Title: Dennd6a – Protein DENND6A in Mus musculus

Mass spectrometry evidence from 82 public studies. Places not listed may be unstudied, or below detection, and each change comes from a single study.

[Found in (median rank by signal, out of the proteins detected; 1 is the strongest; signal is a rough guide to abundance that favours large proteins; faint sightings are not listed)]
  kidney glomerulus [#1200 of 8800 (1 study)]
  blood myeloid cells [#1600 of 6000 (1 study)]
  Hepa 1-6 cells [#1900 of 7800 (1 study)]
  liver sinusoidal endothelial cells [#2400 of 6500 (1 study)]
  glomeruli [#3000 of 9700 (1 study)]
  glomerular endothelial cells [#2100 of 4000 (1 study)]
  cortical astrocytes [#2800 of 6500 (1 study)]
  mast cells [#2900 of 6600 (1 study)]
  subcutaneous white adipose tissue [#3100 of 6900 (2 studies, 1100 to 5100)]
  cultured microglia [#3300 of 7000 (1 study)]
  spinal cord neural stem cells [#2900 of 5400 (1 study)]
  stomach [#3400 of 7400 (2 studies, 3000 to 3900)]
  head [#3100 of 5800 (1 study)]
  mini-oocytes [#3200 of 6000 (1 study)]
  embryo [#3200 of 5700 (1 study)]
  striatum [#4000 of 8800 (1 study)]
  preosteoclasts [#3200 of 5600 (1 study)]
  spleen [#3700 of 7400 (2 studies, 2900 to 4600)]
  retinal progenitor cells [#3000 of 4700 (1 study)]
  splenic red pulp macrophages [#3500 of 6400 (1 study)]
  liver endothelial cells [#2800 of 4100 (1 study)]
  cancer-associated fibroblasts [#3400 of 5500 (1 study)]
  large intestine [#3900 of 7300 (1 study)]
  BV-2 cells [#3900 of 7100 (2 studies, 2900 to 4900)]
  CD8+ T cells [#4000 of 7700 (1 study)]
  lung [#4000 of 7000 (5 studies, 3000 to 5900)]
  B cells [#4000 of 6800 (2 studies, 3900 to 4000)]
  embryonic stem cells [#4100 of 7200 (2 studies, 4000 to 4200)]
  embryo head [#4200 of 7400 (1 study)]
  anterior presomitic mesoderm [#4300 of 7500 (1 study)]
  microglia [#4100 of 7000 (5 studies, 3400 to 5200)]
  posterior presomitic mesoderm [#4200 of 7400 (1 study)]
  lung fibroblasts [#4200 of 7100 (1 study)]
  cerebral cortex [#4300 of 7500 (2 studies, 2800 to 5900)]
  pancreatic islets [#4600 of 8500 (2 studies, 4500 to 4800)]
  peritoneal macrophages [#4200 of 6800 (1 study)]
  podocytes [#4400 of 7400 (1 study)]
  hepatoma cells [#4700 of 8600 (1 study)]
  somites [#4400 of 7500 (1 study)]
  bone marrow-derived macrophages [#4300 of 7200 (2 studies, 3900 to 4800)]
  spinal cord macrophages [#4700 of 8400 (1 study)]
  retina [#4400 of 7300 (1 study)]
  kidney [#5000 of 9200 (2 studies, 4700 to 5300)]
  IMG microglial cells [#4700 of 8100 (1 study)]
  liver [#4500 of 7400 (8 studies, middle half 4000 to 5200)]
  E0771 cells [#4100 of 6000 (1 study)]
  epididymal white adipose tissue [#4500 of 6700 (2 studies, 4000 to 5000)]
  Th2 cells [#4600 of 7100 (1 study)]
  bone marrow [#4800 of 7600 (2 studies, 3600 to 6000)]
  gonadal adipose tissue [#4400 of 6400 (1 study)]
  kidney tubules [#4600 of 6600 (1 study)]
  embryonic fibroblasts [#5100 of 8300 (2 studies, 4200 to 6100)]
  spermatogonia [#4800 of 7300 (1 study)]
  colon [#5200 of 8200 (2 studies, 4600 to 5800)]
  pancreas [#4900 of 7400 (2 studies, 4600 to 5200)]
  spinal cord stem cell cultures [#5000 of 7700 (1 study)]
  B16-F10 cells [#4900 of 7400 (1 study)]
  brain [#5100 of 8000 (4 studies, 3300 to 6400)]
  blood progenitor cells [#5500 of 8300 (1 study)]
  fibroblasts [#5500 of 7900 (1 study)]
  primary neurons [#6000 of 9200 (1 study)]

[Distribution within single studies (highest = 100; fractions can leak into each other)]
  cultured microglia 100, microglia 49, BV-2 cells 31
  fractions of neural stem cells: cytosol 100, whole 78, nucleus 40

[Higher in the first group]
  Myc knockout vs control [splenic follicular B cells from mice, sorted and activated in culture with anti-IgM and IL-4 for 24 h]: 1.6× (n=3)
  Compound 27 Elovl1 inhibitor (7 days) vs vehicle [membrane fraction of bone marrow cells from INR leukemic mice co-cultured with bone marrow endothelial cells]: 1.8× (n=3)
  24 h starvation vs untreated [cultured Kras-driven mouse cancer cells (PMXS vector control line)]: 1.5× (n=3)
  120 h vs 0 h [mouse embryonic stem cell-derived gastruloids]: 1.8× (n=3)
  72 h vs 0 h [mouse embryonic stem cell-derived gastruloids]: 1.6× (n=3)
  hepatocyte-specific Atg7 knockout vs control [cytoplasmic fraction of livers from 3-month-old C57BL/6 mice]: 8.2×
  Pkp2 conditional knockout vs control [right ventricle of mice]: 1.6× (n=5)
  early pachytene vs zygotene spermatocytes [sorted male germ cells from mouse testis]: 1.7× (n=3)

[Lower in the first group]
  LPS + IL-4 stimulation vs naive [primary B cells from mouse lymph nodes, activated in culture]: 3× (n=3)
  activated vs naive [primary B cells from mouse lymph nodes]: 14× (n=3)
  LPS and IL-4 (24 h) vs naive [CD19+ B cells sorted from lymph nodes of adult C57BL/6 mice]: 2.1× (n=3)
  anti-CD40 (40 h) vs naive [B cells purified from lymph nodes of adult C57BL/6 mice]: 3.4× (n=3)
  anti-CD40 + IL-4 (40 h) vs naive [B cells purified from lymph nodes of adult C57BL/6 mice]: 2.3× (n=3)
  anti-IgM (40 h) vs naive [B cells purified from lymph nodes of adult C57BL/6 mice]: 4.7× (n=3)
  anti-IgM + anti-CD40 (40 h) vs naive [B cells purified from lymph nodes of adult C57BL/6 mice]: 7.1× (n=3); this study has 2 more such comparisons
  4 weeks vs 1 week of age [kidney of C57BL/6J mice]: 2.2× (n=10)
  IgE and IL-33 vs untreated [cultured primary mouse mast cells]: 1.9× (n=4)
  IL-4 and IL-33 vs untreated [cultured primary mouse mast cells]: 2.3× (n=4)
  IgE, IL-4 and IL-33 vs untreated [cultured primary mouse mast cells]: 2× (n=4)
  zygotene vs leptotene spermatocytes [sorted male germ cells from mouse testis]: 1.5× (n=3)
  early diplotene vs late pachytene spermatocytes [sorted male germ cells from mouse testis]: 2.1× (n=3)

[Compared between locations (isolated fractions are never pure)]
  mesangial cells vs endothelial cells [Mus musculus]: 1.9× lower (n=5)
  nucleus vs whole cell input [mouse neural stem cells]: 1.9× lower (n=4)
  nucleus vs cytosol [mouse neural stem cells]: 2.5× lower (n=4)

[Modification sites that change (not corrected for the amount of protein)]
  S13 phosphorylation (Q8BH65): EPO vs untreated, wild-type JAK2 [mouse Ba/F3 pro-B cells expressing JAK2]: 2× lower (n=4)
  S13 phosphorylation (Q8BH65): ruxolitinib and EPO vs EPO alone, wild-type JAK2 [mouse Ba/F3 pro-B cells expressing JAK2]: 2.6× higher (n=4)
  S16 phosphorylation (Q8BH65): EPO vs untreated, wild-type JAK2 [mouse Ba/F3 pro-B cells expressing JAK2]: 3× lower (n=4)
  S16 phosphorylation (Q8BH65): ruxolitinib and EPO vs EPO alone, wild-type JAK2 [mouse Ba/F3 pro-B cells expressing JAK2]: 2.6× higher (n=4)